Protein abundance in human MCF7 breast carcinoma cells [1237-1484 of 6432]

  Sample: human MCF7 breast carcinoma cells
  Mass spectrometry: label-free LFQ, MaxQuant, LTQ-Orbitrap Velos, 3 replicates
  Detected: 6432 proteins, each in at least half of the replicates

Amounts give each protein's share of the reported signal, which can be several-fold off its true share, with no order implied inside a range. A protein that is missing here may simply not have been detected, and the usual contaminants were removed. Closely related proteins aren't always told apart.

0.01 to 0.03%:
Protein AATF (AATF); 3-ketoacyl-CoA thiolase, mitochondrial (ACAA2); Peroxisomal acyl-coenzyme A oxidase 1 (ACOX1); Low molecular weight phosphotyrosine protein phosphatase (ACP1); Adenosine kinase (ADK); A-kinase anchor protein 8-like (AKAP8L); Acidic leucine-rich nuclear phosphoprotein 32 family member E (ANP32E); AP-1 complex subunit mu-2 (AP1M2).
AP-1 complex subunit sigma-1A (AP1S1); AP-3 complex subunit beta-1 (AP3B1); AP-3 complex subunit delta-1 (AP3D1); Apoptosis inhibitor 5 (API5); Adenine phosphoribosyltransferase (APRT); Brefeldin A-inhibited guanine nucleotide-exchange protein 3 (ARFGEF3); Armadillo repeat-containing protein 10 (ARMC10); Actin-related protein 2/3 complex subunit 5 (ARPC5).
Activating signal cointegrator 1 complex subunit 3 (ASCC3); Sarcoplasmic/endoplasmic reticulum calcium ATPase 3 (ATP2A3); ATP synthase F(0) complex subunit e, mitochondrial (ATP5ME); ATP synthase F(0) complex subunit g, mitochondrial (ATP5MG); V-type proton ATPase subunit B, brain isoform (ATP6V1B2); Bcl-2-associated transcription factor 1 (BCLAF1); Biliverdin reductase A (BLVRA); Protein BRICK1 (BRK1).
Protein BUD31 homolog (BUD31); Complement component 1 Q subcomponent-binding protein, mitochondrial (C1QBP); Carbonic anhydrase 12 (CA12); Calcium-binding protein 39 (CAB39); Calumenin (CALU); Histone-arginine methyltransferase CARM1 (CARM1); Catalase (CAT); Cell division cycle and apoptosis regulator protein 1 (CCAR1).
Serine/threonine-protein kinase MRCK beta (CDC42BPB); Probable cytosolic iron-sulfur protein assembly protein CIAO1 (CIAO1); Chloride intracellular channel protein 4 (CLIC4); Mitochondrial disaggregase (CLPB); Conserved oligomeric Golgi complex subunit 7 (COG7); COMM domain-containing protein 9 (COMMD9); COP9 signalosome complex subunit 4 (COPS4); COP9 signalosome complex subunit 5 (COPS5).
COP9 signalosome complex subunit 6 (COPS6); Cleavage and polyadenylation specificity factor subunit 7 (CPSF7); Tyrosine-protein kinase CSK (CSK); Casein kinase I isoform alpha (CSNK1A1/CSNK1A1L); Cleavage stimulation factor subunit 2 (CSTF2); Cullin-1 (CUL1); Cullin-4B (CUL4B); Lariat debranching enzyme (DBR1).
ATP-dependent DNA helicase DDX31 (DDX31); 2,4-dienoyl-CoA reductase [(3E)-enoyl-CoA-producing], mitochondrial (DECR1); Derlin-1 (DERL1); Pre-mRNA-splicing factor ATP-dependent RNA helicase PRP16 (DHX38); DnaJ homolog subfamily B member 12 (DNAJB12); DnaJ homolog subfamily C member 2 (DNAJC2); DnaJ homolog subfamily C member 7 (DNAJC7); Dihydropyrimidinase-related protein 2 (DPYSL2).
Developmentally-regulated GTP-binding protein 1 (DRG1); Probable rRNA-processing protein EBP2 (EBNA1BP2); Delta(3,5)-Delta(2,4)-dienoyl-CoA isomerase, mitochondrial (ECH1); Translation initiation factor eIF2B subunit alpha (EIF2B1); Elongator complex protein 1 (ELP1); ER membrane protein complex subunit 3 (EMC3); Echinoderm microtubule-associated protein-like 3 (EML3); Enolase-phosphatase E1 (ENOPH1).
Endoplasmic reticulum aminopeptidase 1 (ERAP1); Ergosterol biosynthetic protein 28 homolog (ERG28); Exocyst complex component 4 (EXOC4); Exosome complex component RRP46 (EXOSC5); FAS-associated factor 2 (FAF2); Oxaloacetate tautomerase FAHD1, mitochondrial (FAHD1); Protein FAM83H (FAM83H); Protein FAM98A (FAM98A).
Ubiquitin-like FUBI-ribosomal protein eS30 fusion protein (FAU); Flotillin-1 (FLOT1); UDP-glucose 4-epimerase (GALE); Galactokinase (GALK1); Polypeptide N-acetylgalactosaminyltransferase 6 (GALNT6); GTPase-activating protein and VPS9 domain-containing protein 1 (GAPVD1); PDZ domain-containing protein GIPC1 (GIPC1); Glyoxalase domain-containing protein 4 (GLOD4).
Guanine nucleotide-binding protein subunit alpha-13 (GNA13); Guanine nucleotide-binding protein G(i) subunit alpha-2 (GNAI2); Guanine nucleotide-binding protein G(I)/G(S)/G(T) subunit beta-1 (GNB1); Alanine aminotransferase 2 (GPT2); Glutamate-rich WD repeat-containing protein 1 (GRWD1); Maleylacetoacetate isomerase (GSTZ1); General transcription factor 3C polypeptide 4 (GTF3C4); Glycogen [starch] synthase, muscle (GYS1).
Histone H1.0 (H1-0); Protein HID1 (HID1); Huntingtin-interacting protein 1-related protein (HIP1R); Hippocalcin-like protein 1 (HPCAL1/HPCA); Heat shock 70 kDa protein 14 (HSPA14); Isocitrate dehydrogenase [NAD] subunit gamma, mitochondrial (IDH3G); Immunoglobulin superfamily member 3 (IGSF3); Scaffold protein ILK (ILK).
2-hydroxyacyl-CoA lyase 2 (ILVBL); Integrator complex subunit 3 (INTS3); Integrator complex subunit 4 (INTS4); Importin-11 (IPO11); Importin-9 (IPO9); Ubiquitin-like protein ISG15 (ISG15); Integrin alpha-2 (ITGA2); Integrin alpha-V (ITGAV).
Inositol 1,4,5-trisphosphate-gated calcium channel ITPR3 (ITPR3); Jupiter microtubule associated homolog 1 (JPT1); Lysine-specific histone demethylase 1A (KDM1A); KIF-binding protein (KIFBP); KRR1 small subunit processome component homolog (KRR1); L-2-hydroxyglutarate dehydrogenase, mitochondrial (L2HGDH); Ribosomal biogenesis protein LAS1L (LAS1L); LIM and SH3 domain protein 1 (LASP1).
Lysophosphatidylcholine acyltransferase 1 (LPCAT1); Lipoma-preferred partner (LPP); Lipopolysaccharide-responsive and beige-like anchor protein (LRBA); Leucine-rich repeat and WD repeat-containing protein 1 (LRWD1); Large subunit GTPase 1 homolog (LSG1); U6 snRNA-associated Sm-like protein LSm2 (LSM2); Acyl-protein thioesterase 1 (LYPLA1); Melanoma-associated antigen D2 (MAGED2).
Dual specificity mitogen-activated protein kinase kinase 1 (MAP2K1); NADP-dependent malic enzyme (ME1); Protein MEMO1 (MEMO1); LRP chaperone MESD (MESD); Methionine aminopeptidase 2 (METAP2); Malectin (MLEC); 3-mercaptopyruvate sulfurtransferase (MPST); Methylthioribose-1-phosphate isomerase (MRI1).
Large ribosomal subunit protein bL19m (MRPL19); Large ribosomal subunit protein mL44 (MRPL44); Small ribosomal subunit protein uS10m (MRPS10); Small ribosomal subunit protein uS17m (MRPS17); Small ribosomal subunit protein mS22 (MRPS22); Small ribosomal subunit protein mS27 (MRPS27); Small ribosomal subunit protein mS35 (MRPS35); Small ribosomal subunit protein uS9m (MRPS9).
Bifunctional methylenetetrahydrofolate dehydrogenase/cyclohydrolase, mitochondrial (MTHFD2); N-alpha-acetyltransferase 50 (NAA50); Condensin complex subunit 3 (NCAPG); NADH dehydrogenase [ubiquinone] 1 beta subcomplex subunit 10 (NDUFB10); NADH dehydrogenase [ubiquinone] iron-sulfur protein 4, mitochondrial (NDUFS4); Negative elongation factor B (NELFB); Neuroguidin (NGDN); Na(+)/H(+) exchange regulatory cofactor NHE-RF2 (NHERF2).
Omega-amidase NIT2 (NIT2); NF-kappa-B-repressing factor (NKRF); Notchless protein homolog 1 (NLE1); NAD(P) transhydrogenase, mitochondrial (NNT); Nucleolar complex protein 4 homolog (NOC4L); Nardilysin (NRDC); NSFL1 cofactor p47 (NSFL1C); 28S rRNA (cytosine-C(5))-methyltransferase (NSUN5).
Cytosolic Fe-S cluster assembly factor NUBP2 (NUBP2); Nuclear pore complex protein Nup107 (NUP107); Nuclear pore complex protein Nup160 (NUP160); Nuclear pore complex protein Nup98-Nup96 (NUP98); Nuclear RNA export factor 1 (NXF1); Prolyl 3-hydroxylase OGFOD1 (OGFOD1); UDP-N-acetylglucosamine--peptide N-acetylglucosaminyltransferase 110 kDa subunit (OGT); Polyadenylate-binding protein-interacting protein 1 (PAIP1).
Mitochondrial import inner membrane translocase subunit TIM16 (PAM16); Phosducin-like protein 3 (PDCL3); PDZ and LIM domain protein 7 (PDLIM7); Sister chromatid cohesion protein PDS5 homolog A (PDS5A); Proline-, glutamic acid- and leucine-rich protein 1 (PELP1); Phosphatidylinositol-binding clathrin assembly protein (PICALM); Putative phospholipase B-like 2 (PLBD2); Plastin-1 (PLS1).
Protein POF1B (POF1B); DNA polymerase epsilon catalytic subunit A (POLE); Ribonucleases P/MRP protein subunit POP1 (POP1); Peptidyl-prolyl cis-trans isomerase C (PPIC); Peptidyl-prolyl cis-trans isomerase-like 1 (PPIL1); Serine/threonine-protein phosphatase 5 (PPP5C); cAMP-dependent protein kinase catalytic subunit alpha (PRKACA); Proteasome subunit alpha type-3 (PSMA3).
Proteasome subunit beta type-2 (PSMB2); Proteasome assembly chaperone 1 (PSMG1); Focal adhesion kinase 1 (PTK2); Peptidyl-tRNA hydrolase 2, mitochondrial (PTRH2); Periodic tryptophan protein 2 homolog (PWP2); BJ-HCC-24 tumor antigen (Q9NXW1); Ras-related protein Rab-35 (RAB35); Ras-related protein Rab-6A (RAB6A).
RNA-binding protein 28 (RBM28); GTP-binding protein Rheb (RHEB); Regulator of microtubule dynamics protein 1 (RMDN1); Ribosomal protein uL24-like (RPL26L1); Large ribosomal subunit protein eL34 (RPL34); Large ribosomal subunit protein eL42 (RPL36A); Replication termination factor 2 (RTF2); Rhotekin (RTKN).
Reticulon-4 (RTN4); U4/U6.U5 tri-snRNP-associated protein 1 (SART1); Ribosome maturation protein SBDS (SBDS); Lysosome membrane protein 2 (SCARB2); Sterol carrier protein 2 (SCP2); N-terminal kinase-like protein (SCYL1); Protein transport protein Sec23A (SEC23A); SEC23-interacting protein (SEC23IP).
Endophilin-B2 (SH3GLB2); Paired amphipathic helix protein Sin3a (SIN3A); S-phase kinase-associated protein 1 (SKP1); Mitochondrial 2-oxoglutarate/malate carrier protein (SLC25A11); ADP/ATP translocase 1 (SLC25A4); Sodium-coupled neutral amino acid symporter 2 (SLC38A2); Cationic amino acid transporter 2 (SLC7A2); SWI/SNF-related matrix-associated actin-dependent regulator of chromatin subfamily A member 4 (SMARCA4).
28S rRNA (uridine-N(3))-methyltransferase (SPOUT1); SRSF protein kinase 1 (SRPK1); Serine/arginine-rich splicing factor 9 (SRSF9); Single-stranded DNA-binding protein, mitochondrial (SSBP1); cDNA FLJ37450 fis, clone BRAWH2010354, highly similar to Monoamine-sulfating phenol sulfotransferase (EC 2.8.2.1) (ST1A5); Signal-transducing adaptor protein 2 (STAP2); E3 ubiquitin-protein ligase CHIP (STUB1); Deoxyribonuclease TATDN1 (TATDN1).
Transducin beta-like protein 2 (TBL2); Very-long-chain enoyl-CoA reductase (TECR); Testis-expressed protein 10 (TEX10); Protein TFG (TFG); Transmembrane 9 superfamily member 4 (TM9SF4); Transmembrane emp24 domain-containing protein 7 (TMED7/TICAM2); Thioredoxin-related transmembrane protein 1 (TMX1); Torsin-1A (TOR1A).
Tumor protein D54 (TPD52L2); Triple functional domain protein (TRIO); Thiosulfate sulfurtransferase (TST); Alpha-taxilin (TXLNA); Thioredoxin reductase 1, cytoplasmic (TXNRD1); Splicing factor U2AF 35 kDa subunit (U2AF1); Ubiquitin-like modifier-activating enzyme 5 (UBA5); Ubiquitin-associated protein 2-like (UBAP2L).
(E3-independent) E2 ubiquitin-conjugating enzyme (UBE2O); Ubiquilin-1 (UBQLN1); E3 ubiquitin-protein ligase UBR5 (UBR5); Cytochrome b-c1 complex subunit Rieske, mitochondrial (UQCRFS1/UQCRFS1P1); General vesicular transport factor p115 (USO1); U3 small nucleolar RNA-associated protein 18 homolog (UTP18); U3 small nucleolar RNA-associated protein 4 homolog (UTP4); Vesicle-associated membrane protein 8 (VAMP8).
Prefoldin subunit 3 (VBP1); Vacuolar protein sorting-associated protein 26A (VPS26A); WD repeat-containing protein 36 (WDR36); WD repeat-containing protein 43 (WDR43); Y-box-binding protein 1 (YBX1); ATP-dependent zinc metalloprotease YME1L1 (YME1L1); 14-3-3 protein eta (YWHAH); DBIRD complex subunit ZNF326 (ZNF326).